Adgrb1, Adhesion G protein-coupled receptor B1 in Rattus norvegicus [C0HL12]

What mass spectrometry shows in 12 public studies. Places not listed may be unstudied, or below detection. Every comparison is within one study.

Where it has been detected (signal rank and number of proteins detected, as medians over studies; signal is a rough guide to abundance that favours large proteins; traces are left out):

- medial prefrontal cortex — no. 1500 of 4500 (1 study)
- frontal cortex — no. 1700 of 5800 (2 studies, 1200 to 2300)
- lateral septum — no. 1500 of 3800 (1 study)
- hippocampus — no. 2200 of 8000 (3 studies, 1500 to 3200)
- nucleus accumbens — no. 2400 of 5900 (2 studies, 2300 to 2500)
- cerebellum molecular layer — no. 2300 of 5100 (1 study)
- spinal cord — no. 2900 of 6000 (2 studies, 1900 to 3900)
- cerebral cortex — no. 2500 of 3900 (1 study)
- cerebellar white matter — no. 2900 of 4900 (1 study)
- medial amygdala — no. 3000 of 4500 (1 study)

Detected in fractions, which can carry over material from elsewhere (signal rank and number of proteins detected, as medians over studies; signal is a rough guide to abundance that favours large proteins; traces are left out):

- frontal cortex, synaptosomes — no. 800 of 6700 (1 study)